DNA-directed RNA polymerase V subunit 1 (NRPE1), Arabidopsis thaliana

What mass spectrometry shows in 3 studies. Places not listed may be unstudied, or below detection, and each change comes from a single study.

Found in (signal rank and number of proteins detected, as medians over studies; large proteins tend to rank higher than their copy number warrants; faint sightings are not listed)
  embryo	#1200 of 1900 (1 study)

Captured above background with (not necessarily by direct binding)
  anti-FLAG pull-downs from flower buds of Arabidopsis thaliana; MORC7-FLAG pull-down vs wild-type control without FLAG: 6x (n=4)
  GFP-trap pull-downs from nuclei of Arabidopsis thaliana shoot tissue; CHR4 pull-down vs YFP alone: 13x (n=3)